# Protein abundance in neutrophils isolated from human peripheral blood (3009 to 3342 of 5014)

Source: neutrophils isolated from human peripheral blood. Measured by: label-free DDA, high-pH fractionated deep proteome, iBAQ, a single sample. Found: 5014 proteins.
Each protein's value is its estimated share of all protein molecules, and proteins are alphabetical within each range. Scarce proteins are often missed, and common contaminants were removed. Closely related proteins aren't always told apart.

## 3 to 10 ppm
symbol	accession	protein name
AATK	Q6ZMQ8	Serine/threonine-protein kinase LMTK1
ABHD5	Q8WTS1	1-acylglycerol-3-phosphate O-acyltransferase ABHD5
ACSL5	Q9ULC5	Long-chain-fatty-acid--CoA ligase 5
ACSS1	Q9NUB1	Acetyl-coenzyme A synthetase 2-like, mitochondrial
AGPAT1	Q99943	1-acyl-sn-glycerol-3-phosphate acyltransferase alpha
AGR2	O95994	Anterior gradient protein 2 homolog
AKAP13	Q12802	A-kinase anchor protein 13
ALPL	P05186	Alkaline phosphatase, tissue-nonspecific isozyme
ANKRD13D	Q6ZTN6	Ankyrin repeat domain-containing protein 13D
ATP2A2	P16615	Sarcoplasmic/endoplasmic reticulum calcium ATPase 2
AVL9	Q8NBF6	Late secretory pathway protein AVL9 homolog
BABAM2	Q9NXR7	BRISC and BRCA1-A complex member 2
BAG2	O95816	BAG family molecular chaperone regulator 2
BCAS2	O75934	Pre-mRNA-splicing factor SPF27
BECN1	Q14457	Beclin-1
BST2	Q10589	Bone marrow stromal antigen 2
C18orf32	Q8TCD1	UPF0729 protein C18orf32
C19orf25	Q9UFG5	UPF0449 protein C19orf25
C2CD5	Q86YS7	C2 domain-containing protein 5
CASP6	P55212	Caspase-6
CCDC47	Q96A33	PAT complex subunit CCDC47
CD200R1	Q8TD46	Cell surface glycoprotein CD200 receptor 1
CD2AP	Q9Y5K6	CD2-associated protein
CDC40	O60508	Pre-mRNA-processing factor 17
CDK9	P50750	Cyclin-dependent kinase 9
CHERP	Q8IWX8	Calcium homeostasis endoplasmic reticulum protein
CHMP7	Q8WUX9	Charged multivesicular body protein 7
CIR1	Q86X95	Corepressor interacting with RBPJ 1
CLEC16A	Q2KHT3	Protein CLEC16A
CLIC5	Q9NZA1	Chloride intracellular channel protein 5
CNOT7	Q9UIV1	CCR4-NOT transcription complex subunit 7
CPQ	Q9Y646	Carboxypeptidase Q
CPS1	P31327	Carbamoyl-phosphate synthase [ammonia], mitochondrial
CPSF1	Q10570	Cleavage and polyadenylation specificity factor subunit 1
CPSF4	O95639	Cleavage and polyadenylation specificity factor subunit 4
CREBBP	Q92793	CREB-binding protein
CROCC	Q5TZA2	Rootletin
CRTC2	Q53ET0	CREB-regulated transcription coactivator 2
CSNK1G3	Q9Y6M4	Casein kinase I isoform gamma-3
CST3	P01034	Cystatin-C
CUL4A	Q13619	Cullin-4A
CYP20A1	Q6UW02	Cytochrome P450 20A1
CYTIP	O60759	Cytohesin-interacting protein
DAGLB	Q8NCG7	Diacylglycerol lipase-beta
DARS2	Q6PI48	Aspartate--tRNA ligase, mitochondrial
DENND4B	O75064	DENN domain-containing protein 4B
DERPC	P0CG12	Decreased expression in renal and prostate cancer protein
DLGAP4	Q9Y2H0	Disks large-associated protein 4
DNAJC7	Q99615	DnaJ homolog subfamily C member 7
DNTTIP1	Q9H147	Deoxynucleotidyltransferase terminal-interacting protein 1
DTNBP1	Q96EV8	Dysbindin
DYRK1A/DYRK1B	Q13627	Dual specificity tyrosine-phosphorylation-regulated kinase 1A
EDC4	Q6P2E9	Enhancer of mRNA-decapping protein 4
EDF1	O60869	Endothelial differentiation-related factor 1
EHBP1L1	Q8N3D4	EH domain-binding protein 1-like protein 1
EIF4G3	O43432	Eukaryotic translation initiation factor 4 gamma 3
EMC7	Q9NPA0	Endoplasmic reticulum membrane protein complex subunit 7
ERN1	O75460	Serine/threonine-protein kinase/endoribonuclease IRE1
EXOSC2	Q13868	Exosome complex component RRP4
F2	P00734	Prothrombin
FAM50A	Q14320	Protein FAM50A
FAM76B	Q5HYJ3	Protein FAM76B
FLI1	Q01543	Friend leukemia integration 1 transcription factor
GAS7	O60861	Growth arrest-specific protein 7
GCN1	Q92616	Stalled ribosome sensor GCN1
GGT1/GGT2P/GGT3P	P19440	Glutathione hydrolase 1 proenzyme
GHDC	Q8N2G8	GH3 domain-containing protein
GHITM	Q9H3K2	Growth hormone-inducible transmembrane protein
GLG1	Q92896	Golgi apparatus protein 1
GLUL	P15104	Glutamine synthetase
GOLPH3	Q9H4A6	Golgi phosphoprotein 3
GOSR1	O95249	Golgi SNAP receptor complex member 1
GPAA1	O43292	GPI-anchor transamidase component GPAA1
GRAMD4	Q6IC98	GRAM domain-containing protein 4
HAL	P42357	Histidine ammonia-lyase
HECTD3	Q5T447	E3 ubiquitin-protein ligase HECTD3
HIF1AN	Q9NWT6	Hypoxia-inducible factor 1-alpha inhibitor
HMGCL	P35914	Hydroxymethylglutaryl-CoA lyase, mitochondrial
HMOX1	P09601	Heme oxygenase 1
HTRA3	P83110	Serine protease HTRA3
HYAL3	O43820	Hyaluronidase-3
IFT25	Q9Y547	Intraflagellar transport protein 25 homolog
IKBIP	Q70UQ0	Inhibitor of nuclear factor kappa-B kinase-interacting protein
ING1	Q9UK53	Inhibitor of growth protein 1
INPP5K	Q9BT40	Inositol polyphosphate 5-phosphatase K
INTS3	Q68E01	Integrator complex subunit 3
INTS5	Q6P9B9	Integrator complex subunit 5
IP6K1	Q92551	Inositol hexakisphosphate kinase 1
IRF3	Q14653	Interferon regulatory factor 3
IRGQ	Q8WZA9	Immunity-related GTPase family Q protein
ITCH	Q96J02	E3 ubiquitin-protein ligase Itchy homolog
ITFG1	Q8TB96	T-cell immunomodulatory protein
KLC4	Q9NSK0	Kinesin light chain 4
KYAT3	Q6YP21	Kynurenine--oxoglutarate transaminase 3
LEMD2	Q8NC56	LEM domain-containing protein 2
LGALS12	Q96DT0	Galectin-12
LHFPL2	Q6ZUX7	LHFPL tetraspan subfamily member 2 protein
LIPE	Q05469	Hormone-sensitive lipase
LLPH	Q9BRT6	Protein LLP homolog
LMAN2L	Q9H0V9	VIP36-like protein
LMTK2	Q8IWU2	Serine/threonine-protein kinase LMTK2
LPL	P06858	Lipoprotein lipase
LRRC20	Q8TCA0	Leucine-rich repeat-containing protein 20
LSM14A	Q8ND56	Protein LSM14 homolog A
MAP3K3	Q99759	Mitogen-activated protein kinase kinase kinase 3
MAP3K5	Q99683	Mitogen-activated protein kinase kinase kinase 5
MAST3	O60307	Microtubule-associated serine/threonine-protein kinase 3
MCRS1	Q96EZ8	Microspherule protein 1
MED6	O75586	Mediator of RNA polymerase II transcription subunit 6
METTL14	Q9HCE5	N(6)-adenosine-methyltransferase non-catalytic subunit METTL14
METTL26	Q96S19	Methyltransferase-like 26
MFF	Q9GZY8	Mitochondrial fission factor
MICALL1	Q8N3F8	MICAL-like protein 1
MMS19	Q96T76	MMS19 nucleotide excision repair protein homolog
MON2	Q7Z3U7	Protein MON2 homolog
MT-ND5	P03915	NADH-ubiquinone oxidoreductase chain 5
MTMR6	Q9Y217	Phosphatidylinositol-3,5-bisphosphate 3-phosphatase MTMR6
MYG1	Q9HB07	MYG1 exonuclease
MZT1	Q08AG7	Mitotic-spindle organizing protein 1
NCLN	Q969V3	BOS complex subunit NCLN
NFKB2	Q00653	Nuclear factor NF-kappa-B p100 subunit
NIBAN3	Q86XR2	Protein Niban 3
NOMO2/NOMO3	Q5JPE7	BOS complex subunit NOMO2
NR2C2AP	Q86WQ0	Nuclear receptor 2C2-associated protein
NR3C1	P04150	Glucocorticoid receptor
NT5C	Q8TCD5	5'(3')-deoxyribonucleotidase, cytosolic type
NUBP2	Q9Y5Y2	Cytosolic Fe-S cluster assembly factor NUBP2
NUDCD1	Q96RS6	NudC domain-containing protein 1
NUDT3	O95989	Diphosphoinositol polyphosphate phosphohydrolase 1
NUP37	Q8NFH4	Nucleoporin Nup37
OAS3	Q9Y6K5	2'-5'-oligoadenylate synthase 3
ORC4	O43929	Origin recognition complex subunit 4
PABPC4	Q13310	Polyadenylate-binding protein 4
PAF1	Q8N7H5	RNA polymerase II-associated factor 1 homolog
PARP16	Q8N5Y8	Protein mono-ADP-ribosyltransferase PARP16
PCIF1	Q9H4Z3	mRNA (2'-O-methyladenosine-N(6)-)-methyltransferase
PDHX	O00330	Pyruvate dehydrogenase protein X component, mitochondrial
PDXDC1	Q6P996	Pyridoxal-dependent decarboxylase domain-containing protein 1
PELO	Q9BRX2	Protein pelota homolog
PHF3	Q92576	PHD finger protein 3
PHGDH	O43175	D-3-phosphoglycerate dehydrogenase
PIK3C3	Q8NEB9	Phosphatidylinositol 3-kinase catalytic subunit type 3
PITPNM1	O00562	Membrane-associated phosphatidylinositol transfer protein 1
PITRM1	Q5JRX3	Presequence protease, mitochondrial
POLB	P06746	DNA polymerase beta
PPAT	Q06203	Amidophosphoribosyltransferase
PPFIA1	Q13136	Liprin-alpha-1
PPIE	Q9UNP9	Peptidyl-prolyl cis-trans isomerase E
PPIG	Q13427	Peptidyl-prolyl cis-trans isomerase G
PPP2R2D	Q66LE6	Serine/threonine-protein phosphatase 2A 55 kDa regulatory subunit B delta isoform
PPP2R5E	Q16537	Serine/threonine-protein phosphatase 2A 56 kDa regulatory subunit epsilon isoform
PPP4R2	Q9NY27	Serine/threonine-protein phosphatase 4 regulatory subunit 2
PPP6R2	O75170	Serine/threonine-protein phosphatase 6 regulatory subunit 2
PRPF38B	Q5VTL8	Pre-mRNA-splicing factor 38B
PRRC2C	Q9Y520	Protein PRRC2C
PTDSS1	P48651	Phosphatidylserine synthase 1
PTGES	O14684	Prostaglandin E synthase
PTPN18	Q99952	Tyrosine-protein phosphatase non-receptor type 18
PUM2	Q8TB72	Pumilio homolog 2
PXK	Q7Z7A4	PX domain-containing protein kinase-like protein
RAB19	A4D1S5	Ras-related protein Rab-19
RABEP1	Q15276	Rab GTPase-binding effector protein 1
RABGGTA	Q92696	Geranylgeranyl transferase type-2 subunit alpha
RAPGEF6	Q8TEU7	Rap guanine nucleotide exchange factor 6
RBM10	P98175	RNA-binding protein 10
RBM27	Q9P2N5	RNA-binding protein 27
RBPJ	Q06330	Recombining binding protein suppressor of hairless
RNF114	Q9Y508	E3 ubiquitin-protein ligase RNF114
RNF31	Q96EP0	E3 ubiquitin-protein ligase RNF31
RNF40	O75150	E3 ubiquitin-protein ligase BRE1B
RPS15	P62841	Small ribosomal subunit protein uS19
RPS6KA2	Q15349	Ribosomal protein S6 kinase alpha-2
RRAS	P10301	Ras-related protein R-Ras
RSL1D1	O76021	Ribosomal L1 domain-containing protein 1
RUSF1	Q96GQ5	RUS family member 1
SAFB2	Q14151	Scaffold attachment factor B2
SCAMP1	O15126	Secretory carrier-associated membrane protein 1
SCO1	O75880	Protein SCO1 homolog, mitochondrial
SEMA4D	Q92854	Semaphorin-4D
SERPINA6	P08185	Corticosteroid-binding globulin
SERPINB2	P05120	Plasminogen activator inhibitor 2
SIGLEC7	Q9Y286	Sialic acid-binding Ig-like lectin 7
SNAP29	O95721	Synaptosomal-associated protein 29
SNTB1	Q13884	Beta-1-syntrophin
SNW1	Q13573	SNW domain-containing protein 1
SNX17	Q15036	Sorting nexin-17
SNX9	Q9Y5X1	Sorting nexin-9
SOS2	Q07890	Son of sevenless homolog 2
SP110	Q9HB58	Sp110 nuclear body protein
SPART	Q8N0X7	Spartin
SRRM1	Q8IYB3	Serine/arginine repetitive matrix protein 1
STX10	O60499	Syntaxin-10
SUPT6H	Q7KZ85	Transcription elongation factor SPT6
SYNJ1	O43426	Synaptojanin-1
TAOK1	Q7L7X3	Serine/threonine-protein kinase TAO1
TBC1D22A	Q8WUA7	TBC1 domain family member 22A
TBC1D23	Q9NUY8	TBC1 domain family member 23
TERF2	Q15554	Telomeric repeat-binding factor 2
THTPA	Q9BU02	Thiamine-triphosphatase
TMC6	Q7Z403	Transmembrane channel-like protein 6
TMC8	Q8IU68	Transmembrane channel-like protein 8
TMEM192	Q8IY95	Transmembrane protein 192
TMUB1	Q9BVT8	Transmembrane and ubiquitin-like domain-containing protein 1
TNIP1	Q15025	TNFAIP3-interacting protein 1
TNIP2	Q8NFZ5	TNFAIP3-interacting protein 2
TNPO2	O14787	Transportin-2
TOM1L2	Q6ZVM7	TOM1-like protein 2
TPM2	P07951	Tropomyosin beta chain
TRA2A	Q13595	Transformer-2 protein homolog alpha
TRAF6	Q9Y4K3	TNF receptor-associated factor 6
TRAPPC10	P48553	Trafficking protein particle complex subunit 10
TRIM4	Q9C037	E3 ubiquitin-protein ligase TRIM4
TRIP12	Q14669	E3 ubiquitin-protein ligase TRIP12
TRIR	Q9BQ61	Telomerase RNA component interacting RNase
TRMT112	Q9UI30	Multifunctional methyltransferase subunit TRM112-like protein
TSFM	P43897	Elongation factor Ts, mitochondrial
TUBGCP3	Q96CW5	Gamma-tubulin complex component 3
TXNRD2	Q9NNW7	Thioredoxin reductase 2, mitochondrial
TYROBP	O43914	TYRO protein tyrosine kinase-binding protein
U2SURP	O15042	U2 snRNP-associated SURP motif-containing protein
UBAP1	Q9NZ09	Ubiquitin-associated protein 1
UBE2H	P62256	Ubiquitin-conjugating enzyme E2 H
UBE2L6	O14933	Ubiquitin/ISG15-conjugating enzyme E2 L6
UBE2Z	Q9H832	Ubiquitin-conjugating enzyme E2 Z
UBE4A	Q14139	Ubiquitin conjugation factor E4 A
UBTF	P17480	Nucleolar transcription factor 1
UBXN2B	Q14CS0	UBX domain-containing protein 2B
VPS45	Q9NRW7	Vacuolar protein sorting-associated protein 45
VPS54	Q9P1Q0	Vacuolar protein sorting-associated protein 54
VPS8	Q8N3P4	Vacuolar protein sorting-associated protein 8 homolog
WBP11	Q9Y2W2	WW domain-binding protein 11
WDR13	Q9H1Z4	WD repeat-containing protein 13
YIF1B	Q5BJH7	Protein YIF1B
YOD1	Q5VVQ6	Ubiquitin thioesterase OTU1
YPEL5	P62699	Protein yippee-like 5
ZC3H11A	O75152	Zinc finger CCCH domain-containing protein 11A
ZFYVE16	Q7Z3T8	Zinc finger FYVE domain-containing protein 16
ZMAT2	Q96NC0	Zinc finger matrin-type protein 2
ZNF185	O15231	Zinc finger protein 185
ZNF621	Q6ZSS3	Zinc finger protein 621

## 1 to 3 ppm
gene	accession	protein name
ACTBL2	Q562R1	Beta-actin-like protein 2
AKAP10	O43572	A-kinase anchor protein 10, mitochondrial
ARMC1	Q9NVT9	Armadillo repeat-containing protein 1
CARS2	Q9HA77	Probable cysteine--tRNA ligase, mitochondrial
CASP9	P55211	Caspase-9
CC2D1B	Q5T0F9	Coiled-coil and C2 domain-containing protein 1B
CCDC124	Q96CT7	Coiled-coil domain-containing protein 124
CFAP20	Q9Y6A4	Cilia- and flagella-associated protein 20
CLEC3B	P05452	Tetranectin
CLPTM1	O96005	Putative lipid scramblase CLPTM1
COMMD6	Q7Z4G1	COMM domain-containing protein 6
CRADD	P78560	Death domain-containing protein CRADD
CSF2RB	P32927	Cytokine receptor common subunit beta
CYP27A1	Q02318	Sterol 26-hydroxylase, mitochondrial
DBR1	Q9UK59	Lariat debranching enzyme
DEGS1	O15121	Sphingolipid delta(4)-desaturase DES1
DGLUCY	Q7Z3D6	D-glutamate cyclase, mitochondrial
DYNC2H1	Q8NCM8	Cytoplasmic dynein 2 heavy chain 1
EEPD1	Q7L9B9	Endonuclease/exonuclease/phosphatase family domain-containing protein 1
EIPR1	Q53HC9	EARP and GARP complex-interacting protein 1
ERLEC1	Q96DZ1	Endoplasmic reticulum lectin 1
EXOSC9	Q06265	Exosome complex component RRP45
FBXO3	Q9UK99	F-box only protein 3
FBXO6	Q9NRD1	F-box only protein 6
FBXW2	Q9UKT8	F-box/WD repeat-containing protein 2
FPR1	P21462	fMet-Leu-Phe receptor
GBF1	Q92538	Golgi-specific brefeldin A-resistance guanine nucleotide exchange factor 1
GK/GK3	P32189	Glycerol kinase
GSTM3	P21266	Glutathione S-transferase Mu 3
GSTT1	P30711	Glutathione S-transferase theta-1
HAAO	P46952	3-hydroxyanthranilate 3,4-dioxygenase
HMBS	P08397	Porphobilinogen deaminase
HTATSF1	O43719	17S U2 SnRNP complex component HTATSF1
IDH3G	P51553	Isocitrate dehydrogenase [NAD] subunit gamma, mitochondrial
ISOC2	Q96AB3	Isochorismatase domain-containing protein 2
KCTD21	Q4G0X4	BTB/POZ domain-containing protein KCTD21
KIAA2013	Q8IYS2	Uncharacterized protein KIAA2013
KIF13B	Q9NQT8	Kinesin-like protein KIF13B
KLF3	P57682	Krueppel-like factor 3
LARP7	Q4G0J3	La-related protein 7
LYAR	Q9NX58	Cell growth-regulating nucleolar protein
LYRM4	Q9HD34	LYR motif-containing protein 4
LZTFL1	Q9NQ48	Leucine zipper transcription factor-like protein 1
MCCC2	Q9HCC0	Methylcrotonoyl-CoA carboxylase beta chain, mitochondrial
MED10	Q9BTT4	Mediator of RNA polymerase II transcription subunit 10
MIS12	Q9H081	Protein MIS12 homolog
MORF4L1	Q9UBU8	Mortality factor 4-like protein 1
MTOR	P42345	Serine/threonine-protein kinase mTOR
NAA50	Q9GZZ1	N-alpha-acetyltransferase 50
NDUFV3	P56181	NADH dehydrogenase [ubiquinone] flavoprotein 3, mitochondrial
NIPBL	Q6KC79	Nipped-B-like protein
NTPCR	Q9BSD7	Cancer-related nucleoside-triphosphatase
OARD1	Q9Y530	ADP-ribose glycohydrolase OARD1
ORMDL3	Q8N138	ORM1-like protein 3
PDE12	Q6L8Q7	2',5'-phosphodiesterase 12
PLRG1	O43660	Pleiotropic regulator 1
PTRH2	Q9Y3E5	Peptidyl-tRNA hydrolase 2, mitochondrial
RASA1	P20936	Ras GTPase-activating protein 1
RDH11	Q8TC12	Retinol dehydrogenase 11
RDX	P35241	Radixin
REEP4	Q9H6H4	Receptor expression-enhancing protein 4
RGL2	O15211	Ral guanine nucleotide dissociation stimulator-like 2
RIPK3	Q9Y572	Receptor-interacting serine/threonine-protein kinase 3
RTTN	Q86VV8	Rotatin
SELENOH	Q8IZQ5	Selenoprotein H
SGF29	Q96ES7	SAGA-associated factor 29
SLC25A40	Q8TBP6	Mitochondrial glutathione transporter SLC25A40
SLFN5	Q08AF3	Schlafen family member 5
SOWAHD	A6NJG2	Ankyrin repeat domain-containing protein SOWAHD
SPAG7	O75391	Sperm-associated antigen 7
STK11IP	Q8N1F8	Serine/threonine-protein kinase 11-interacting protein
STUB1	Q9UNE7	E3 ubiquitin-protein ligase CHIP
STX18	Q9P2W9	Syntaxin-18
SYNE3	Q6ZMZ3	Nesprin-3
TANK	Q92844	TRAF family member-associated NF-kappa-B activator
TBC1D2	Q9BYX2	TBC1 domain family member 2A
TIMM10	P62072	Mitochondrial import inner membrane translocase subunit Tim10
TMEM214	Q6NUQ4	Transmembrane protein 214
TNFRSF1A	P19438	Tumor necrosis factor receptor superfamily member 1A
TNFRSF1B	P20333	Tumor necrosis factor receptor superfamily member 1B
TOMM40	O96008	Mitochondrial import receptor subunit TOM40 homolog
TOMM5	Q8N4H5	Mitochondrial import receptor subunit TOM5 homolog
TRIM26	Q12899	Tripartite motif-containing protein 26
TRIM56	Q9BRZ2	E3 ubiquitin-protein ligase TRIM56
TRPV2	Q9Y5S1	Transient receptor potential cation channel subfamily V member 2
UBAC1	Q9BSL1	Ubiquitin-associated domain-containing protein 1
UBXN6	Q9BZV1	UBX domain-containing protein 6
UNC93B1	Q9H1C4	Protein unc-93 homolog B1
USP8	P40818	Ubiquitin carboxyl-terminal hydrolase 8
VIRMA	Q69YN4	Protein virilizer homolog
VPS52	Q8N1B4	Vacuolar protein sorting-associated protein 52 homolog
WDR11	Q9BZH6	WD repeat-containing protein 11
WWP2	O00308	NEDD4-like E3 ubiquitin-protein ligase WWP2
ZC3H15	Q8WU90	Zinc finger CCCH domain-containing protein 15